LCP1 Uncharacterized protein, Gallus gallus

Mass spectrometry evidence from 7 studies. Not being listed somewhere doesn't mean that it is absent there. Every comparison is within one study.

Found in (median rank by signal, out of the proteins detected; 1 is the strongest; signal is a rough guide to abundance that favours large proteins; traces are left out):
bursa of Fabricius (Gallus gallus with Reticuloendotheliosis virus) — no. 130 of 5600 (1 study)
chondrogenic micromass culture — no. 550 of 5900 (1 study)
liver — no. 550 of 5300 (1 study)
blood plasma — no. 250 of 660 (1 study)
brain — no. 1900 of 6300 (1 study)
breast muscle — no. 880 of 1300 (1 study)

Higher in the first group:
day 15 vs day 1 of chondrogenic culture, in chondrogenic micromass cultures from chicken embryonic limb bud chondroprogenitor cells: 4× (n=3)
day 6 vs day 1 of chondrogenic culture, in chondrogenic micromass cultures from chicken embryonic limb bud chondroprogenitor cells: 2.2× (n=3)

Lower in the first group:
resilient vs susceptible birds, 48 h after H7N1 HPAIV infection, in blood plasma of Ross 308 broiler chickens: 3.4× (n=2)

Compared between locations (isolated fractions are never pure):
migrasomes (trypsin) vs cell body, in Gallus gallus embryo cells: 1.7× higher (n=2)